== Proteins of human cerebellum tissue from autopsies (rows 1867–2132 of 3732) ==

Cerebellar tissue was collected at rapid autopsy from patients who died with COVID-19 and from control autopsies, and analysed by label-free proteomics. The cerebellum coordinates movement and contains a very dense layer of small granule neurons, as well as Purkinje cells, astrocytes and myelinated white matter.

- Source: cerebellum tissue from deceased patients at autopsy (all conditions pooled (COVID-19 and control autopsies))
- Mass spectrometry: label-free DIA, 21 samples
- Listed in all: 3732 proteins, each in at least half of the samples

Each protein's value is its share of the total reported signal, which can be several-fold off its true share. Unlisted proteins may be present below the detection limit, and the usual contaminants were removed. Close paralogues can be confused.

- DDOST — 40 ppm
- PSMD5 — 40 ppm
- EIF3C — 40 ppm
- ENPP6 — 40 ppm
- FUBP1 — 40 ppm
- BLMH — 40 ppm
- AP1S2 — 40 ppm
- NIF3L1 — 40 ppm
- CHMP2A — 40 ppm
- ERC1 — 40 ppm
- TPD52L2 — 40 ppm
- SIAE — 40 ppm
- FNBP1 — 40 ppm
- NRAS/HRAS — 40 ppm
- ME2 — 40 ppm
- DCTN4 — 40 ppm
- AP3B1/AP3B2 — 40 ppm
- ASRGL1 — 40 ppm
- ANTXR1 — 40 ppm
- CYGB — 39 ppm
- TMED10 — 39 ppm
- NRIP2 — 39 ppm
- EIF2S2 — 39 ppm
- UBE2I — 39 ppm
- EIF6 — 39 ppm
- PDIA6 — 39 ppm
- TNPO1 — 39 ppm
- CUL1 — 39 ppm
- HIP1R — 39 ppm
- DUSP3 — 39 ppm
- ATP6AP2 — 39 ppm
- SNX4 — 39 ppm
- SLC25A20 — 39 ppm
- RPS15 — 39 ppm
- STARD10 — 39 ppm
- DDX39B — 39 ppm
- S100B — 39 ppm
- CCAR2 — 39 ppm
- EDC4 — 39 ppm
- TNS1 — 39 ppm
- EIF3A — 39 ppm
- HAPLN4 — 39 ppm
- DTNA — 39 ppm
- RCC1 — 39 ppm
- EFR3A — 39 ppm
- SLC6A9 — 39 ppm
- PPP2R5B — 39 ppm
- SRSF4 — 39 ppm
- OSGEP — 39 ppm
- FMNL2 — 39 ppm
- CAVIN1 — 39 ppm
- MTMR1 — 39 ppm
- SAG — 39 ppm
- NTRK2 — 39 ppm
- BRSK1 — 38 ppm
- SHANK1 — 38 ppm
- SRM — 38 ppm
- CERS1 — 38 ppm
- GFUS — 38 ppm
- NUDCD3 — 38 ppm
- SCAI — 38 ppm
- SRSF2 — 38 ppm
- WFS1 — 38 ppm
- RAB33A — 38 ppm
- TRAPPC4 — 38 ppm
- C1QC — 38 ppm
- ENO3 — 38 ppm
- ADARB1 — 38 ppm
- MICU3 — 38 ppm
- RGS6/RGS7 — 38 ppm
- PKP4 — 38 ppm
- DNPEP — 38 ppm
- CRP — 38 ppm
- C9 — 38 ppm
- IMPDH2 — 38 ppm
- CALU — 38 ppm
- BIN1 — 37 ppm
- SRGAP3 — 37 ppm
- FAM131B — 37 ppm
- PTPRD — 37 ppm
- CHID1 — 37 ppm
- RCN2 — 37 ppm
- ALS2 — 37 ppm
- NDUFB6 — 37 ppm
- TINAGL1 — 37 ppm
- VARS1 — 37 ppm
- DAGLA — 37 ppm
- PPP1CA — 37 ppm
- ECHDC1 — 37 ppm
- EIF3B — 37 ppm
- FAM162A — 36 ppm
- DBNL — 36 ppm
- CPLX1 — 36 ppm
- AIDA — 36 ppm
- DPP3 — 36 ppm
- GABRG2 — 36 ppm
- NDUFS6 — 36 ppm
- RHOT1 — 36 ppm
- PLCB1 — 36 ppm
- TERF2IP — 36 ppm
- CD63 — 36 ppm
- HARS1 — 36 ppm
- ACTR10 — 36 ppm
- PLCG1 — 36 ppm
- VPS13C — 36 ppm
- MAP2K3/MAP2K6 — 36 ppm
- SAR1A/SAR1B — 36 ppm
- GSDME — 36 ppm
- USP47 — 36 ppm
- STX12 — 36 ppm
- PLSCR4 — 36 ppm
- STX4 — 36 ppm
- SYNE1 — 36 ppm
- GNG12 — 36 ppm
- SGIP1 — 36 ppm
- ADAR — 36 ppm
- ABHD14B — 36 ppm
- PTMA — 36 ppm
- VPS4B/VPS4A — 36 ppm
- REEP2 — 35 ppm
- FBLL1 — 35 ppm
- APOO — 35 ppm
- GET1 — 35 ppm
- EIF3E — 35 ppm
- AJM1 — 35 ppm
- DNAJA3 — 35 ppm
- RNMT — 35 ppm
- NUP205 — 35 ppm
- PDS5B — 35 ppm
- WDR47 — 35 ppm
- GCLM — 35 ppm
- ACIN1 — 35 ppm
- CRABP1 — 35 ppm
- SRSF5 — 35 ppm
- PSMF1 — 35 ppm
- NAT8L — 35 ppm
- PRKACB — 35 ppm
- GABRA6 — 35 ppm
- KYAT3 — 35 ppm
- NAMPT — 35 ppm
- ACO1 — 35 ppm
- FAM50A — 35 ppm
- DCAKD — 35 ppm
- OCIAD1 — 35 ppm
- ABTB3 — 35 ppm
- DAZAP1 — 35 ppm
- GRM4 — 35 ppm
- SLC20A2 — 35 ppm
- SEL1L — 35 ppm
- RBM4B/RBM4 — 34 ppm
- PLAA — 34 ppm
- OGT — 34 ppm
- DDAH2 — 34 ppm
- PHF24 — 34 ppm
- STXBP3 — 34 ppm
- ATG7 — 34 ppm
- ACTR3B — 34 ppm
- PSMD1 — 34 ppm
- CLPB — 34 ppm
- PIP4K2C — 34 ppm
- CORO2A — 34 ppm
- SERPINE2 — 34 ppm
- ANXA1 — 34 ppm
- PSMD4 — 34 ppm
- IGHV3-7 — 34 ppm
- UCHL5 — 34 ppm
- ITGB1 — 33 ppm
- EXOC4 — 33 ppm
- HIBCH — 33 ppm
- TIMM21 — 33 ppm
- TOLLIP — 33 ppm
- USP9Y/USP9X — 33 ppm
- FERMT2 — 33 ppm
- MYG1 — 33 ppm
- NDUFAF3 — 33 ppm
- RBM14 — 33 ppm
- HDAC2 — 33 ppm
- BPGM — 33 ppm
- HNRNPLL — 33 ppm
- OCRL — 33 ppm
- MVP — 33 ppm
- ESYT1 — 33 ppm
- CCDC6 — 33 ppm
- EXOC5 — 33 ppm
- TAGLN — 33 ppm
- TXNRD2 — 33 ppm
- NOP58 — 33 ppm
- SH3BGRL — 33 ppm
- SAMHD1 — 33 ppm
- PRKAA1 — 33 ppm
- TBC1D9B — 33 ppm
- CDK5 — 33 ppm
- NUP85 — 33 ppm
- CRTAC1 — 32 ppm
- SYN3 — 32 ppm
- UBE2E1/UBE2E2 — 32 ppm
- YBX1 — 32 ppm
- PLCB4 — 32 ppm
- NT5C2 — 32 ppm
- PIP5K1B/PIP5K1C/PIP5K1A — 32 ppm
- ARPIN — 32 ppm
- PLCD1 — 32 ppm
- LMF2 — 32 ppm
- MESD — 32 ppm
- OSBPL1A — 32 ppm
- SORL1 — 32 ppm
- SLC25A36 — 32 ppm
- GART — 32 ppm
- IGHV3-72 — 32 ppm
- ADSS2 — 32 ppm
- APOL2 — 32 ppm
- NEO1 — 32 ppm
- WBP11 — 32 ppm
- PPP3CC — 32 ppm
- UBE2Z — 32 ppm
- MTM1 — 32 ppm
- KDSR — 32 ppm
- PPM1F — 32 ppm
- DCPS — 32 ppm
- NID1 — 31 ppm
- REXO2 — 31 ppm
- OPALIN — 31 ppm
- EIF3G — 31 ppm
- PSMC1 — 31 ppm
- NOVA1 — 31 ppm
- SYNGR2 — 31 ppm
- ACSL3 — 31 ppm
- AASDHPPT — 31 ppm
- DDX46 — 31 ppm
- STK39 — 31 ppm
- DNAJB4 — 31 ppm
- TMEM33 — 31 ppm
- ACSF3 — 31 ppm
- SHTN1 — 31 ppm
- PRUNE1 — 31 ppm
- LSM6 — 31 ppm
- LAMTOR1 — 31 ppm
- SERINC1 — 31 ppm
- ABCE1 — 31 ppm
- UNC13A — 31 ppm
- TM7SF2 — 31 ppm
- ENSG00000282150 — 31 ppm
- LRRC8A — 31 ppm
- SLC7A11 — 31 ppm
- ARMC10 — 31 ppm
- TCEAL2 — 31 ppm
- ATP5MJ — 31 ppm
- WDR77 — 31 ppm
- STOML2 — 31 ppm
- STXBP5L — 31 ppm
- NLGN2 — 31 ppm
- CLINT1 — 31 ppm
- ABHD12 — 30 ppm
- ITPK1 — 30 ppm
- TPR — 30 ppm
- PPP1R9B — 30 ppm
- ARMC1 — 30 ppm
- SEC31A — 30 ppm
- GRIPAP1 — 30 ppm
- PRDX4 — 30 ppm
- TIMM29 — 30 ppm
- ACSS1 — 30 ppm
- ACTR1A — 30 ppm
- MTX2 — 30 ppm
- SRRM2 — 30 ppm
- ARHGAP44 — 30 ppm